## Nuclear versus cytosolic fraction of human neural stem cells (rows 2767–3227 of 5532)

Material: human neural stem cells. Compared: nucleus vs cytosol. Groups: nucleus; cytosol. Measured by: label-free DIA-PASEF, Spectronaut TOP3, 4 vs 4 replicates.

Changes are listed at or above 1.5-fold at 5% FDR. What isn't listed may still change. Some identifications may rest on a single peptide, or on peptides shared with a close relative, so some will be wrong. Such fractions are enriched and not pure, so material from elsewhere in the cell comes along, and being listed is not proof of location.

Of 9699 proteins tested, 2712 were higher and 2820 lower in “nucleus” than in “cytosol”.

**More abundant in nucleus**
gene,accession,factor
PVR,P15151,2.6×
LIG4,P49917,2.6×
OPHN1,O60890,2.6×
ALG3,Q92685,2.6×
MLLT6,P55198,2.6×
SLC12A2,P55011,2.6×
CBLL1,Q75N03,2.6×
PRPF6,O94906,2.6×
ZNF446,Q9NWS9,2.6×
LENG8,Q96PV6,2.6×
ZCCHC9,Q8N567,2.6×
EAF1,Q96JC9,2.6×
HNRNPU,Q00839,2.6×
SNRPF,P62306,2.6×
HNRNPLL,Q8WVV9,2.6×
ZSCAN2,Q7Z7L9,2.6×
AFAP1,Q8N556,2.6×
CWC25,Q9NXE8,2.6×
LSR,Q86X29,2.6×
LIX1,Q8N485,2.6×
TRPM4,Q8TD43,2.6×
POGLUT1,Q8NBL1,2.6×
NUP98,P52948,2.6×
BUD13,Q9BRD0,2.6×
AFG2A,Q8NB90,2.6×
NUP155,O75694,2.6×
NLE1,Q9NVX2,2.6×
HDX,Q7Z353,2.6×
SYNE2,Q8WXH0,2.6×
LRFN4,Q6PJG9,2.6×
TTF2,Q9UNY4,2.6×
PKP4,Q99569,2.6×
CUL9,Q8IWT3,2.6×
CSNK1D,P48730,2.6×
URB2,Q14146,2.6×
GGCX,P38435,2.6×
CELF3,Q5SZQ8,2.6×
ZNF212,Q9UDV6,2.6×
DHX34,Q14147,2.6×
AEBP2,Q6ZN18,2.6×
MORF4L2,Q15014,2.6×
DHX35,Q9H5Z1,2.6×
BTBD17,A6NE02,2.6×
JARID2,Q92833,2.6×
SKIL,P12757,2.6×
PLK1,P53350,2.6×
C3orf38,Q5JPI3,2.6×
NOP14,P78316,2.6×
MCAM,P43121,2.6×
KIAA1549,Q9HCM3,2.6×
ZDHHC18,Q9NUE0,2.6×
SLC2A3,P11169,2.6×
CELSR3,Q9NYQ7,2.6×
RAI14,Q9P0K7,2.6×
HNRNPH1,P31943,2.6×
THOC6,Q86W42,2.6×
ZNF276,Q8N554,2.6×
ERLEC1,Q96DZ1,2.6×
TDG,Q13569,2.6×
POLR1D,P0DPB5,2.6×
PWWP2B,Q6NUJ5,2.6×
SCAF8,Q9UPN6,2.6×
ZNF22,P17026,2.6×
PLAGL2,Q9UPG8,2.6×
DSN1,Q9H410,2.6×
SLC3A2,P08195,2.6×
GYPC,P04921,2.6×
NFKBIL1,Q9UBC1,2.5×
ZBTB9,Q96C00,2.5×
ASB15,Q8WXK1,2.5×
F11R,Q9Y624,2.5×
MSANTD2,Q6P1R3,2.5×
OGG1,O15527,2.5×
MYO18A,Q92614,2.5×
RBBP5,Q15291,2.5×
ATP11A,P98196,2.5×
ESRRG,P62508,2.5×
SASH1,O94885,2.5×
PDLIM7,Q9NR12,2.5×
SMAD4,Q13485,2.5×
SERF1A,O75920,2.5×
TENM3,Q9P273,2.5×
NUP153,P49790,2.5×
CCAR1,Q8IX12,2.5×
ATP1A1,P05023,2.5×
CHPF,Q8IZ52,2.5×
RXRA,P19793,2.5×
ERBIN,Q96RT1,2.5×
PCNX3,Q9H6A9,2.5×
TXNL4A,P83876,2.5×
CFAP45,Q9UL16,2.5×
ATP11C,Q8NB49,2.5×
CLK1,P49759,2.5×
SPTAN1,Q13813,2.5×
PLPP3,O14495,2.5×
CKAP2L,Q8IYA6,2.5×
CD47,Q08722,2.5×
TMA7,Q9Y2S6,2.5×
LZTS3,O60299,2.5×
MAP1LC3A,Q9H492,2.5×
ACVR2A,P27037,2.5×
LMOD1,P29536,2.5×
INTS1,Q8N201,2.5×
PEX2,P28328,2.5×
CDC6,Q99741,2.5×
POLG2,Q9UHN1,2.5×
POTEE,Q6S8J3,2.5×
ZNF598,Q86UK7,2.5×
TAF8,Q7Z7C8,2.5×
HDAC9,Q9UKV0,2.5×
ZNF521,Q96K83,2.5×
HIPK1,Q86Z02,2.5×
PRRC2C,Q9Y520,2.5×
CORO1B,Q9BR76,2.5×
PRDM15,P57071,2.5×
ATP1B1,P05026,2.5×
RAE1,P78406,2.5×
GTPBP3,Q969Y2,2.5×
TMOD2,Q9NZR1,2.5×
TMEFF1,Q8IYR6,2.5×
TULP3,O75386,2.5×
PARD3,Q8TEW0,2.5×
COL18A1,P39060,2.5×
WDR89,Q96FK6,2.5×
DRAP1,Q14919,2.5×
LRRFIP2,Q9Y608,2.5×
PPP1R18,Q6NYC8,2.5×
PCGF5,Q86SE9,2.5×
ZSCAN26,Q16670,2.5×
BRPF1,P55201,2.5×
DECR2,Q9NUI1,2.5×
MEF2D,Q14814,2.5×
SSBP4,Q9BWG4,2.5×
CDH10,Q9Y6N8,2.4×
CSNK1E,P49674,2.4×
SART1,O43290,2.4×
SYDE2,Q5VT97,2.4×
URB1,O60287,2.4×
SLC6A9,P48067,2.4×
GDPD2,Q9HCC8,2.4×
ARID4B,Q4LE39,2.4×
SRRT,Q9BXP5,2.4×
UTP20,O75691,2.4×
TRRAP,Q9Y4A5,2.4×
PRDM11,Q9NQV5,2.4×
PHF6,Q8IWS0,2.4×
UPF2,Q9HAU5,2.4×
INTS4,Q96HW7,2.4×
TRIM27,P14373,2.4×
GPC2,Q8N158,2.4×
ZNF639,Q9UID6,2.4×
VANGL2,Q9ULK5,2.4×
VASH1,Q7L8A9,2.4×
HHAT,Q5VTY9,2.4×
NMNAT1,Q9HAN9,2.4×
SAP30BP,Q9UHR5,2.4×
IGSF9B,Q9UPX0,2.4×
OLFM1,Q99784,2.4×
CPNE8,Q86YQ8,2.4×
ZNF675,Q8TD23,2.4×
EIF6,P56537,2.4×
CEBPZ,Q03701,2.4×
LRRC8C,Q8TDW0,2.4×
GAS2L3,Q86XJ1,2.4×
FOXO1,Q12778,2.4×
SELENOH,Q8IZQ5,2.4×
ATP2B2,Q01814,2.4×
TP53,P04637,2.4×
RBM18,Q96H35,2.4×
ZNF385B,Q569K4,2.4×
SPTBN2,O15020,2.4×
FCF1,Q9Y324,2.4×
H3-3A,P84243,2.4×
INTS11,Q5TA45,2.4×
SLC30A1,Q9Y6M5,2.4×
CCDC47,Q96A33,2.4×
SQOR,Q9Y6N5,2.4×
SLC39A14,Q15043,2.4×
CNNM4,Q6P4Q7,2.4×
PAWR,Q96IZ0,2.4×
TADA1,Q96BN2,2.4×
NFKB1,P19838,2.4×
ZNF845,Q96IR2,2.4×
OARD1,Q9Y530,2.4×
LARP1B,Q659C4,2.4×
N4BP2L2,Q92802,2.4×
PTP4A1,Q93096,2.4×
TSPAN4,O14817,2.4×
ING2,Q9H160,2.4×
ZNF445,P59923,2.4×
PPP1R12A,O14974,2.4×
DCAF17,Q5H9S7,2.4×
RPA2,P15927,2.4×
INTS2,Q9H0H0,2.4×
GOLGA7,Q7Z5G4,2.4×
DHX33,Q9H6R0,2.4×
CETN2,P41208,2.4×
MPP7,Q5T2T1,2.4×
ZNF268,Q14587,2.4×
ATP1A2,P50993,2.4×
ZSCAN12,O43309,2.4×
FBN2,P35556,2.4×
KIRREL2,Q6UWL6,2.4×
TRIM26,Q12899,2.4×
ZKSCAN8,Q15776,2.4×
PDZD11,Q5EBL8,2.4×
ADAT1,Q9BUB4,2.4×
RRP8,O43159,2.4×
PNO1,Q9NRX1,2.4×
NKTR,P30414,2.4×
SPINT2,O43291,2.4×
AFF3,P51826,2.4×
RPA1,P27694,2.4×
ARL6IP5,O75915,2.4×
H1-1,Q02539,2.4×
RBM6,P78332,2.4×
STEEP1,Q9H5V9,2.4×
XKR6,Q5GH73,2.4×
NUAK2,Q9H093,2.3×
INTS9,Q9NV88,2.3×
SPTBN1,Q01082,2.3×
CLDN12,P56749,2.3×
ENPP1,P22413,2.3×
HNRNPF,P52597,2.3×
TAF6L,Q9Y6J9,2.3×
HTRA1,Q92743,2.3×
CORO2A,Q92828,2.3×
PIGM,Q9H3S5,2.3×
FBXO11,Q86XK2,2.3×
CIRBP,Q14011,2.3×

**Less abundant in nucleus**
gene,accession,factor
EIF4A1,P60842,2.6×
CIAO2B,Q9Y3D0,2.6×
RPL10,P27635,2.6×
APAF1,O14727,2.6×
RPIA,P49247,2.6×
AAMDC,Q9H7C9,2.6×
CASP7,P55210,2.6×
S100A13,Q99584,2.6×
SMYD4,Q8IYR2,2.6×
RAP1GDS1,P52306,2.6×
RPS2,P15880,2.6×
GSTZ1,O43708,2.6×
TBC1D7,Q9P0N9,2.6×
TNPO3,Q9Y5L0,2.6×
TUBGCP6,Q96RT7,2.6×
PFKP,Q01813,2.6×
CNOT6,Q9ULM6,2.6×
PRMT9,Q6P2P2,2.6×
EARS2,Q5JPH6,2.6×
PRKAB1,Q9Y478,2.6×
GM2A,P17900,2.6×
WDR41,Q9HAD4,2.6×
SMYD5,Q6GMV2,2.6×
GCLM,P48507,2.6×
NUCB1,Q02818,2.6×
EIF3B,P55884,2.6×
CPNE3,O75131,2.6×
EIF4EBP1,Q13541,2.6×
GNS,P15586,2.6×
TKT,P29401,2.6×
RNF214,Q8ND24,2.6×
ATF7IP,Q6VMQ6,2.6×
CORO7,P57737,2.6×
CCDC71,Q8IV32,2.6×
CLNS1A,P54105,2.6×
ATPAF1,Q5TC12,2.6×
SEC24A,O95486,2.6×
DCTN3,O75935,2.6×
COMMD4,Q9H0A8,2.6×
WDR47,O94967,2.6×
MTMR3,Q13615,2.6×
N4BP1,O75113,2.6×
LDHB,P07195,2.6×
NUB1,Q9Y5A7,2.6×
NFKBIB,Q15653,2.6×
SMG9,Q9H0W8,2.6×
ATR,Q13535,2.6×
TUBA1C,Q9BQE3,2.6×
TRIT1,Q9H3H1,2.6×
TYW3,Q6IPR3,2.6×
OSBP,P22059,2.6×
KLHL22,Q53GT1,2.6×
GMPS,P49915,2.6×
TKFC,Q3LXA3,2.6×
LARP1,Q6PKG0,2.6×
ECH1,Q13011,2.6×
PPID,Q08752,2.6×
PBDC1,Q9BVG4,2.6×
YWHAB,P31946,2.6×
MTHFD1L,Q6UB35,2.6×
PSME3IP1,Q9GZU8,2.6×
ADK,P55263,2.6×
KIF5B,P33176,2.6×
COPE,O14579,2.6×
TRIO,O75962,2.6×
DCTN2,Q13561,2.5×
SPART,Q8N0X7,2.5×
MYD88,Q99836,2.5×
YWHAQ,P27348,2.5×
GDI2,P50395,2.5×
PFKFB3,Q16875,2.5×
ADISSP,Q9GZN8,2.5×
SDR39U1,Q9NRG7,2.5×
OSBPL1A,Q9BXW6,2.5×
HSPH1,Q92598,2.5×
C2orf69,Q8N8R5,2.5×
PGPEP1,Q9NXJ5,2.5×
VHL,P40337,2.5×
VAT1,Q99536,2.5×
CAB39,Q9Y376,2.5×
DHRS11,Q6UWP2,2.5×
KBTBD8,Q8NFY9,2.5×
FBXL7,Q9UJT9,2.5×
FLCN,Q8NFG4,2.5×
CUTA,O60888,2.5×
ASAH1,Q13510,2.5×
EIF3J,O75822,2.5×
GFPT2,O94808,2.5×
HIP1R,O75146,2.5×
RAD9A,Q99638,2.5×
NME7,Q9Y5B8,2.5×
RPS4X,P62701,2.5×
PIK3R4,Q99570,2.5×
USP11,P51784,2.5×
EIF3E,P60228,2.5×
INPPL1,O15357,2.5×
BICD2,Q8TD16,2.5×
SCPEP1,Q9HB40,2.5×
EIF4G1,Q04637,2.5×
TTC33,Q6PID6,2.5×
MRAS,O14807,2.5×
MTR,Q99707,2.5×
MCM5,P33992,2.5×
DGKA,P23743,2.5×
ELP5,Q8TE02,2.5×
PPDPF,Q9H3Y8,2.5×
WDR54,Q9H977,2.5×
ZNF670,Q9BS34,2.5×
PHYHD1,Q5SRE7,2.5×
YWHAZ,P63104,2.5×
MRPL53,Q96EL3,2.5×
RPS23,P62266,2.5×
CNOT11,Q9UKZ1,2.5×
ULK3,Q6PHR2,2.5×
FHIP1B,Q8N612,2.5×
WASL,O00401,2.5×
HARS2,P49590,2.5×
PDE12,Q6L8Q7,2.5×
POGLUT3,Q7Z4H8,2.5×
BORCS6,Q96GS4,2.5×
PLCD1,P51178,2.5×
IPO4,Q8TEX9,2.5×
SLBP,Q14493,2.5×
FXN,Q16595,2.5×
CAPN1,P07384,2.5×
RIOK3,O14730,2.5×
GPSM1,Q86YR5,2.5×
ARSA,P15289,2.5×
MACROD1,Q9BQ69,2.5×
UBXN2B,Q14CS0,2.5×
ANXA6,P08133,2.5×
TRABD,Q9H4I3,2.5×
HAX1,O00165,2.5×
SART3,Q15020,2.5×
RPL28,P46779,2.5×
NIPSNAP3A,Q9UFN0,2.5×
RPL29,P47914,2.5×
NT5DC3,Q86UY8,2.5×
STIMATE,Q86TL2,2.5×
IRS2,Q9Y4H2,2.5×
TSC2,P49815,2.5×
HK2,P52789,2.5×
FCHO2,Q0JRZ9,2.5×
DUSP22,Q9NRW4,2.5×
HMGCL,P35914,2.5×
CCND2,P30279,2.5×
ISCA1,Q9BUE6,2.5×
YWHAH,Q04917,2.5×
XYLB,O75191,2.5×
SH3BGRL,O75368,2.5×
HYOU1,Q9Y4L1,2.5×
TBCC,Q15814,2.4×
PRKAR1A,P10644,2.4×
GOLGA3,Q08378,2.4×
ILKAP,Q9H0C8,2.4×
AP1M1,Q9BXS5,2.4×
SEPTIN2,Q15019,2.4×
CCT2,P78371,2.4×
ERCC6,Q03468,2.4×
CCT8,P50990,2.4×
UBLCP1,Q8WVY7,2.4×
STK33,Q9BYT3,2.4×
DCAF11,Q8TEB1,2.4×
PPP1R2,P41236,2.4×
ARMC8,Q8IUR7,2.4×
BFSP1,Q12934,2.4×
TRAPPC1,Q9Y5R8,2.4×
CCDC91,Q7Z6B0,2.4×
FUT11,Q495W5,2.4×
HECTD2,Q5U5R9,2.4×
CAMK4,Q16566,2.4×
UBFD1,O14562,2.4×
MOB4,Q9Y3A3,2.4×
GATC,O43716,2.4×
KIFAP3,Q92845,2.4×
NCALD,P61601,2.4×
EXOC6B,Q9Y2D4,2.4×
LAMP2,P13473,2.4×
RPS4Y2,Q8TD47,2.4×
SEPTIN7,Q16181,2.4×
STON1,Q9Y6Q2,2.4×
COQ5,Q5HYK3,2.4×
INPP5K,Q9BT40,2.4×
CEP43,O95684,2.4×
ACOT9,Q9Y305,2.4×
ZNF730,Q6ZMV8,2.4×
RCN2,Q14257,2.4×
LINC02872,A2RU37,2.4×
DNAL1,Q4LDG9,2.4×
AVL9,Q8NBF6,2.4×
SLC44A4,Q53GD3,2.4×
LACTB2,Q53H82,2.4×
AK4,P27144,2.4×
CFAP36,Q96G28,2.4×
GLRX5,Q86SX6,2.4×
PEF1,Q9UBV8,2.4×
P4HB,P07237,2.4×
CHN1,P15882,2.4×
RCN1,Q15293,2.4×
DPYSL5,Q9BPU6,2.4×
UBR2,Q8IWV8,2.4×
SENP8,Q96LD8,2.4×
CBLB,Q13191,2.4×
GGA3,Q9NZ52,2.4×
IRF2BPL,Q9H1B7,2.4×
CAPG,P40121,2.4×
SEPTIN6,Q14141,2.4×
MIPEP,Q99797,2.4×
DPH7,Q9BTV6,2.4×
QRICH1,Q2TAL8,2.4×
HSPA13,P48723,2.4×
VPS26A,O75436,2.4×
WFIKKN1,Q96NZ8,2.4×
KBTBD2,Q8IY47,2.4×
MCM3,P25205,2.4×
XIAP,P98170,2.4×
SEPSECS,Q9HD40,2.4×
ARAF,P10398,2.4×
RCBTB2,O95199,2.4×
ARRB1,P49407,2.4×
PRMT7,Q9NVM4,2.4×
NELL2,Q99435,2.4×
RPL13A,P40429,2.4×
AGFG2,O95081,2.4×
TLE5,Q08117,2.4×
NEU1,Q99519,2.4×
IMPDH1,P20839,2.4×
ODC1,P11926,2.4×
TOB2,Q14106,2.4×
GMFB,P60983,2.4×
YWHAE,P62258,2.4×